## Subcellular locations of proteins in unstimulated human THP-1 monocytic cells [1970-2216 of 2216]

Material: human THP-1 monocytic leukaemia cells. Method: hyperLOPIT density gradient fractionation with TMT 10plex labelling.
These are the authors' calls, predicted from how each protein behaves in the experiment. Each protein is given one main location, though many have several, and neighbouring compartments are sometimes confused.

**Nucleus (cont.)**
- SRSF9 (Serine/arginine-rich splicing factor 9)
- SSRP1 (FACT complex subunit SSRP1)
- SUB1 (Activated RNA polymerase II transcriptional coactivator p15)
- SUMO1 (Small ubiquitin-related modifier 1)
- SUPT16H (FACT complex subunit SPT16)
- SUPT6H (Transcription elongation factor SPT6)
- SYMPK (Symplekin)
- TAF15 (TATA-binding protein-associated factor 2N)
- TBL1XR1 (F-box-like/WD repeat-containing protein TBL1XR1)
- TCEA1 (Transcription elongation factor A protein 1)
- TDRD7 (Tudor domain-containing protein 7) — UniProt's location: cytoplasm
- THOC1 (THO complex subunit 1)
- THOC2 (THO complex subunit 2)
- THOC5 (THO complex subunit 5)
- THOC6 (THO complex subunit 6)
- THRAP3 (Thyroid hormone receptor-associated protein 3)
- THYN1 (Thymocyte nuclear protein 1)
- TMOD2 (Tropomodulin-2) — UniProt's location: cytoplasm and cytoskeleton
- TOE1 (Target of EGR1 protein 1)
- TRAF2 (TNF receptor-associated factor 2) — UniProt's location: cytoplasm
- TRIM28 (Transcription intermediary factor 1-beta)
- TRIM56 (E3 ubiquitin-protein ligase TRIM56) — UniProt's location: cytoplasm
- TRIP4 (Activating signal cointegrator 1)
- TRIR (Telomerase RNA component interacting RNase)
- TSPYL5 (Testis-specific Y-encoded-like protein 5)
- TUBG1 (Tubulin gamma-1 chain) — UniProt's location: cytoplasm and cytoskeleton
- TUBGCP3 (Gamma-tubulin complex component 3) — UniProt's location: cytoplasm and cytoskeleton
- TUBGCP6 (Gamma-tubulin complex component 6) — UniProt's location: cytoplasm and cytoskeleton
- U2AF1 (Splicing factor U2AF 35 kDa subunit)
- U2AF2 (Splicing factor U2AF 65 kDa subunit)
- UBAP2 (Ubiquitin-associated protein 2)
- UBAP2L (Ubiquitin-associated protein 2-like)
- UPF2 (Regulator of nonsense transcripts 2) — UniProt's location: cytoplasm and perinuclear region
- USP10 (Ubiquitin carboxyl-terminal hydrolase 10)
- USP16 (Ubiquitin carboxyl-terminal hydrolase 16)
- USP39 (Ubiquitin carboxyl-terminal hydrolase 39)
- VIM (Vimentin)
- VPS33B (Vacuolar protein sorting-associated protein 33B) — UniProt's location: late endosome membrane and lysosome
- WBP11 (WW domain-binding protein 11)
- WDFY4 (WD repeat- and FYVE domain-containing protein 4) — UniProt's location: early endosome and endoplasmic reticulum
- WDR5 (WD repeat-containing protein 5)
- WTAP (Pre-mRNA-splicing regulator WTAP)
- XRCC5 (X-ray repair cross-complementing protein 5)
- XRCC6 (X-ray repair cross-complementing protein 6)
- XRN1 (5'-3' exoribonuclease 1) — UniProt's location: cytoplasm
- XRN2 (5'-3' exoribonuclease 2)
- YBX1 (Y-box-binding protein 1)
- YTHDF2 (YTH domain-containing family protein 2)
- ZC3H11A (Zinc finger CCCH domain-containing protein 11A)
- ZC3H4 (Zinc finger CCCH domain-containing protein 4)
- ZCCHC3 (Zinc finger CCHC domain-containing protein 3) — UniProt's location: cytoplasm
- ZNF207 (BUB3-interacting and GLEBS motif-containing protein ZNF207)
- ZNF598 (E3 ubiquitin-protein ligase ZNF598) — UniProt's location: cytoplasm and cytosol

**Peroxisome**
- ABCD1 (ATP-binding cassette sub-family D member 1)
- ABCD3 (ATP-binding cassette sub-family D member 3)
- ACAA1 (3-ketoacyl-CoA thiolase, peroxisomal)
- ACOT8 (Acyl-coenzyme A thioesterase 8)
- ACOX1 (Peroxisomal acyl-coenzyme A oxidase 1)
- ACOX3 (Peroxisomal acyl-coenzyme A oxidase 3)
- AGPS (Alkyldihydroxyacetonephosphate synthase, peroxisomal)
- ATAD1 (Outer mitochondrial transmembrane helix translocase)
- DECR2 (Peroxisomal 2,4-dienoyl-CoA reductase [(3E)-enoyl-CoA-producing])
- DHRS4 (Dehydrogenase/reductase SDR family member 4)
- EHHADH (Peroxisomal bifunctional enzyme)
- FAR1 (Fatty acyl-CoA reductase 1)
- FAR2 (Fatty acyl-CoA reductase 2)
- GNPAT (Dihydroxyacetone phosphate acyltransferase)
- GSTK1 (Glutathione S-transferase kappa 1)
- HACL1 (2-hydroxyacyl-CoA lyase 1)
- HSD17B4 (Peroxisomal multifunctional enzyme type 2)
- HSDL2 (Hydroxysteroid dehydrogenase-like protein 2)
- LONP2 (Lon protease homolog 2, peroxisomal)
- PDF (Peptide deformylase, mitochondrial) — UniProt's location: mitochondrion
- PECR (Peroxisomal trans-2-enoyl-CoA reductase)
- PEX11B (Peroxisomal membrane protein 11B)
- PEX13 (Peroxisomal membrane protein PEX13)
- PEX14 (Peroxisomal membrane protein PEX14)
- PEX16 (Peroxisomal membrane protein PEX16)
- PEX3 (Peroxisomal biogenesis factor 3)
- PIPOX (Peroxisomal sarcosine oxidase)
- PTGR3 (Prostaglandin reductase 3)
- SCP2 (Sterol carrier protein 2)
- TMEM135 (Transmembrane protein 135)
- TRUB2 (Pseudouridylate synthase TRUB2, mitochondrial) — UniProt's location: mitochondrion
- TYSND1 (Peroxisomal leader peptide-processing protease)
- XPNPEP3 (Xaa-Pro aminopeptidase 3) — UniProt's location: mitochondrion and cytoplasm

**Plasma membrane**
- ABI2 (Abl interactor 2)
- ADAM9 (Disintegrin and metalloproteinase domain-containing protein 9)
- ADCY9 (Adenylate cyclase type 9)
- ADGRA2 (Adhesion G protein-coupled receptor A2)
- AFDN (Afadin)
- ALCAM (CD166 antigen)
- ANPEP (Aminopeptidase N)
- ATP1A1 (Sodium/potassium-transporting ATPase subunit alpha-1)
- ATP2B1 (Plasma membrane calcium-transporting ATPase 1)
- ATP2B4 (Plasma membrane calcium-transporting ATPase 4)
- AXL (Tyrosine-protein kinase receptor UFO)
- BCAM (Basal cell adhesion molecule)
- BCR (Breakpoint cluster region protein) — UniProt's location: postsynaptic density and cell projection
- BRK1 (Protein BRICK1) — UniProt's location: cytoplasm and cytoskeleton
- BST1 (ADP-ribosyl cyclase/cyclic ADP-ribose hydrolase 2)
- BTN2A1 (Butyrophilin subfamily 2 member A1)
- C16orf54 (Transmembrane protein C16orf54)
- C1orf198 (Uncharacterized protein C1orf198) — UniProt's location: cytoplasm
- CCNYL1 (Cyclin-Y-like protein 1)
- CD14 (Monocyte differentiation antigen CD14)
- CD300A (CMRF35-like molecule 8)
- CD33 (Myeloid cell surface antigen CD33)
- CD44 (CD44 antigen)
- CD46 (Membrane cofactor protein) — UniProt's location: cytoplasmic vesicle and secretory vesicle
- CD59 (CD59 glycoprotein)
- CD70 (CD70 antigen)
- CD84 (SLAM family member 5)
- CD99 (CD99 antigen)
- CFD (Complement factor D)
- CRIP1 (Cysteine-rich protein 1)
- CSF1R (Macrophage colony-stimulating factor 1 receptor)
- CSNK1G2 (Casein kinase I isoform gamma-2) — UniProt's location: cytoplasm and cell cortex
- CTNNA1 (Catenin alpha-1)
- CYBRD1 (Plasma membrane ascorbate-dependent reductase CYBRD1)
- DSG2 (Desmoglein-2)
- EMB (Embigin)
- EPB41L2 (Band 4.1-like protein 2)
- EPHB1 (Ephrin type-B receptor 1)
- EVI2A (Protein EVI2A)
- F11R (Junctional adhesion molecule A)
- FCGR2A (Low affinity immunoglobulin gamma Fc region receptor II-a)
- FZD6 (Frizzled-6)
- GAS7 (Growth arrest-specific protein 7) — UniProt's location: cytoplasm
- GGT1 (Glutathione hydrolase 1 proenzyme)
- GLIPR2 (Golgi-associated plant pathogenesis-related protein 1) — UniProt's location: Golgi
- GNAI2 (Guanine nucleotide-binding protein G(i) subunit alpha-2)
- GNAI3 (Guanine nucleotide-binding protein G(i) subunit alpha-3)
- GNAQ (Guanine nucleotide-binding protein G(q) subunit alpha)
- GNB1 (Guanine nucleotide-binding protein G(I)/G(S)/G(T) subunit beta-1)
- GNB2 (Guanine nucleotide-binding protein G(I)/G(S)/G(T) subunit beta-2)
- GNB4 (Guanine nucleotide-binding protein subunit beta-4)
- GNG10 (Guanine nucleotide-binding protein G(I)/G(S)/G(O) subunit gamma-10)
- GPR107 (Protein GPR107)
- GPR84 (G-protein coupled receptor 84)
- GPRIN1 (G protein-regulated inducer of neurite outgrowth 1)
- GSN (Gelsolin)
- GYPC (Glycophorin-C)
- HLA-A (HLA class I histocompatibility antigen, A alpha chain)
- HRAS (GTPase HRas)
- HYCC1 (Hyccin)
- ICAM1 (Intercellular adhesion molecule 1)
- ICAM3 (Intercellular adhesion molecule 3)
- IGFBP7 (Insulin-like growth factor-binding protein 7)
- IGSF8 (Immunoglobulin superfamily member 8)
- IL10RB (Interleukin-10 receptor subunit beta)
- IL17RA (Interleukin-17 receptor A)
- IL1RAP (Interleukin-1 receptor accessory protein)
- ITGA4 (Integrin alpha-4)
- ITGA5 (Integrin alpha-5)
- ITGAL (Integrin alpha-L)
- ITGAM (Integrin alpha-M)
- ITGAV (Integrin alpha-V)
- ITGB1 (Integrin beta-1)
- ITGB5 (Integrin beta-5)
- KRIT1 (Krev interaction trapped protein 1)
- LAIR1 (Leukocyte-associated immunoglobulin-like receptor 1)
- LAT2 (Linker for activation of T-cells family member 2)
- LGALS9 (Galectin-9)
- LILRB4 (Leukocyte immunoglobulin-like receptor subfamily B member 4)
- LRCH4 (Leucine-rich repeat and calponin homology domain-containing protein 4)
- MAP3K11 (Mitogen-activated protein kinase kinase kinase 11) — UniProt's location: cytoplasm and cytoskeleton
- MAP4K4 (Mitogen-activated protein kinase kinase kinase kinase 4) — UniProt's location: cytoplasm
- MBP (Myelin basic protein) — UniProt's location: myelin membrane and nucleus
- MELTF (Melanotransferrin)
- MFAP3 (Microfibril-associated glycoprotein 3)
- MICALL1 (MICAL-like protein 1) — UniProt's location: recycling endosome membrane and late endosome membrane
- MINK1 (Misshapen-like kinase 1) — UniProt's location: cytoplasm and postsynaptic density
- NCAM2 (Neural cell adhesion molecule 2)
- NHSL3 (NHS-like protein 3)
- P2RY8 (S-geranylgeranyl-glutathione receptor P2RY8)
- PAG1 (Phosphoprotein associated with glycosphingolipid-enriched microdomains 1)
- PALM (Paralemmin-1)
- PALM2AKAP2 (PALM2-AKAP2 fusion protein)
- PECAM1 (Platelet endothelial cell adhesion molecule)
- PHACTR4 (Phosphatase and actin regulator 4) — UniProt's location: cytoplasm and cell projection
- PIP4K2B (Phosphatidylinositol 5-phosphate 4-kinase type-2 beta)
- PIP5K1C (Phosphatidylinositol 4-phosphate 5-kinase type-1 gamma)
- PKN2 (Serine/threonine-protein kinase N2)
- PKP4 (Plakophilin-4)
- PLAUR (Urokinase plasminogen activator surface receptor)
- PLCB3 (1-phosphatidylinositol 4,5-bisphosphate phosphodiesterase beta-3) — UniProt's location: cytoplasm and membrane
- PLXNA1 (Plexin-A1)
- PLXNB2 (Plexin-B2)
- PPFIBP1 (Liprin-beta-1) — UniProt's location: cytoplasm and cell cortex
- PPP1R16A (Protein phosphatase 1 regulatory subunit 16A)
- PPP1R18 (Phostensin) — UniProt's location: cytoplasm and cytoskeleton
- PROSER2 (Proline and serine-rich protein 2)
- PTGER4 (Prostaglandin E2 receptor EP4 subtype)
- PTPRA (Receptor-type tyrosine-protein phosphatase alpha)
- PTPRC (Receptor-type tyrosine-protein phosphatase C)
- PTPRF (Receptor-type tyrosine-protein phosphatase F)
- PTPRJ (Receptor-type tyrosine-protein phosphatase eta)
- PTPRK (Receptor-type tyrosine-protein phosphatase kappa)
- PVR (Poliovirus receptor)
- RAB23 (Ras-related protein Rab-23)
- RALB (Ras-related protein Ral-B)
- RECK (Reversion-inducing cysteine-rich protein with Kazal motifs)
- REEP3 (Receptor expression-enhancing protein 3) — UniProt's location: endoplasmic reticulum
- REEP4 (Receptor expression-enhancing protein 4) — UniProt's location: endoplasmic reticulum
- RFTN1 (Raftlin)
- RGS19 (Regulator of G-protein signaling 19)
- RHBDF1 (Inactive rhomboid protein 1) — UniProt's location: endoplasmic reticulum and Golgi
- RHBDF2 (Inactive rhomboid protein 2)
- RP2 (Protein XRP2)
- RRAS2 (Ras-related protein R-Ras2)
- SCAMP2 (Secretory carrier-associated membrane protein 2) — UniProt's location: Golgi and recycling endosome membrane
- SCARB1 (Scavenger receptor class B member 1)
- SDK1 (Protein sidekick-1)
- SEMA4A (Semaphorin-4A)
- SIGIRR (Single Ig IL-1-related receptor)
- SIPA1 (Signal-induced proliferation-associated protein 1) — UniProt's location: nucleus and cytoplasm
- SIRPB1 (Signal-regulatory protein beta-1)
- SLC16A7 (Monocarboxylate transporter 2)
- SLC1A5 (Neutral amino acid transporter B(0))
- SLC2A1 (Solute carrier family 2, facilitated glucose transporter member 1)
- SLC2A5 (Solute carrier family 2, facilitated glucose transporter member 5)
- SLC2A9 (Solute carrier family 2, facilitated glucose transporter member 9)
- SNAP23 (Synaptosomal-associated protein 23)
- SNX11 (Sorting nexin-11)
- SPN (Leukosialin)
- SPTBN1 (Spectrin beta chain, non-erythrocytic 1)
- SRC (Proto-oncogene tyrosine-protein kinase Src)
- SRGN (Serglycin)
- ST14 (Suppressor of tumorigenicity 14 protein)
- STOM (Stomatin)
- SVIP (Small VCP/p97-interacting protein)
- SYTL4 (Synaptotagmin-like protein 4)
- TAOK1 (Serine/threonine-protein kinase TAO1) — UniProt's location: cytoplasm
- TBC1D10A (TBC1 domain family member 10A) — UniProt's location: cell projection and microvillus
- TBC1D10B (TBC1 domain family member 10B)
- THBD (Thrombomodulin)
- TMEM9 (Proton-transporting V-type ATPase complex assembly regulator TMEM9) — UniProt's location: lysosome and late endosome membrane
- TNFRSF1B (Tumor necrosis factor receptor superfamily member 1B)
- TPBG (Trophoblast glycoprotein)
- TPRN (Taperin) — UniProt's location: cell projection and stereocilium
- TSPAN14 (Tetraspanin-14)
- TYK2 (Non-receptor tyrosine-protein kinase TYK2)
- WASF2 (Actin-binding protein WASF2)
- YES1 (Tyrosine-protein kinase Yes)
- ZDHHC5 (Palmitoyltransferase ZDHHC5)
- ZNRF2 (E3 ubiquitin-protein ligase ZNRF2)